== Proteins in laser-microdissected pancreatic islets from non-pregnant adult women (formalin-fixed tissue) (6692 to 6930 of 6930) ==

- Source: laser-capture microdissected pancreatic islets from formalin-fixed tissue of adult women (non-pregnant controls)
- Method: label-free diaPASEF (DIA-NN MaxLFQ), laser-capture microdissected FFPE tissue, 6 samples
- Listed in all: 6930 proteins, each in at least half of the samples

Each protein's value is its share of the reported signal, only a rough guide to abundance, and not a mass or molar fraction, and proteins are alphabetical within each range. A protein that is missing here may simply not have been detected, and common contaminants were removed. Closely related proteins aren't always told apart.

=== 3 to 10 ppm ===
- ABCC5
- ABL1
- ACER3
- ACY3
- ADAMTS2
- AFM
- AGAP1
- AGTPBP1
- AK6
- AKAP11
- AKR1C2
- ARHGAP21
- ARHGEF10
- BICDL2
- BTBD2
- C17orf58
- C19orf47
- CA12
- CA3
- CACTIN
- CASP10
- CCDC61
- CCDC9B
- CDK18
- CDK5RAP1
- CES2
- CHD8
- CHRM3
- CHST12
- CILP
- CLTRN
- COCH
- CPTP
- CRHBP
- CST2
- CYRIA
- DCLK1
- DCP1B
- DFFB
- DGCR2
- DHCR24
- DHPS
- DOCK4
- DOK2
- DUS1L
- DUSP22
- EFEMP1
- EHBP1
- EIF1AD
- ELAC1
- EVL
- FAM118A
- FAM135A
- FAT1
- FBLN2
- FBXO27
- FCGBP
- FHL2
- FUT1
- GPT
- GPT2
- GSTM4
- GTF2H3
- HEATR6
- HIGD1A
- HMGN2
- HMOX1
- IFRD1
- IGFBP3
- IREB2
- ITPRIP
- KCNAB2
- KCNH2
- KCTD9
- KDF1
- KDM5A
- KDM6A
- KIAA0040
- KLF13
- KLHL29
- KNDC1
- KRI1
- LDB1
- LRRC75A
- LTV1
- LZTS3
- MCM2
- MCM4
- MECOM
- MED6
- MGLL
- MINDY3
- MLKL
- MLPH
- MMACHC
- MMP9
- MYO1G
- NAGPA
- NCF1B/NCF1
- NCKAP1L
- NCOA7
- NDOR1
- NEDD4
- NFKBIA
- NXT1
- ODF2
- PADI2
- PALD1
- PAN2
- PARVG
- PATJ
- PAXIP1
- PBX2
- PCDH17
- PDE8A
- PIGR
- PLIN2
- PPDPF
- PPP1R11
- PPT2
- PROM1
- PUSL1
- PXMP2
- PXMP4
- RAB31
- RABEPK
- RASAL2
- RASEF
- RBP7
- RECQL5
- RFXANK
- RPL3L
- RSAD1
- S100A12
- S100B
- SASH3
- SAV1
- SEMA3B
- SERPINB10
- SERPINE1
- SGCE
- SHANK2
- SLC25A32
- SLC66A2
- SMG1
- SMIM24
- SMPD2
- SNAP47
- SNX19
- SSNA1
- SSX2IP
- STX2
- SUCO
- SYT1
- TAB3
- TDRD7
- THSD4
- TLCD1
- TLR2
- TMEM101
- TMEM120A
- TMT1B
- TRMT12
- TRPC4AP
- TRPM4
- TRPV4
- TUT1
- TYROBP
- UNC13D
- VCAM1
- VPS13B
- VSTM2L
- WAC
- WAS
- ZFP36L2
- ZNF593
- ZNF703
- ZNF768

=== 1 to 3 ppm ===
- ALDH3B1
- ALPK3
- ARL2BP
- ATP13A2
- BICD2
- BLTP3B
- BMP1
- C1RL
- CAPN6
- CARD6
- CCDC8
- CCNL1
- CHST7
- CLIC3
- CLN3
- DAB1
- DOCK2
- ELF3
- ELN
- EPHA4
- EPS8L1
- FAM118B
- GAP43
- GMIP
- IFITM3
- IFT81
- ITPKC
- KALRN
- KCT2
- KIF1B
- LCP2
- LEFTY2
- LIPE
- LRRC8E
- MAP3K6
- MAPK8IP3
- MRFAP1
- MUC6
- MYO10
- NANP
- NMB
- NOTCH2
- NVL
- PCK1
- PHYHIP
- PLEK
- PTK6
- RBM4B
- RILP
- SLC37A3
- SNED1
- SSC5D
- SYN2
- THAP12
- TMCC1
- TMEM209
- TOR4A
- TSPAN15
- VAV1

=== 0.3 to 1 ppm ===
- CALCA
- SH2D4A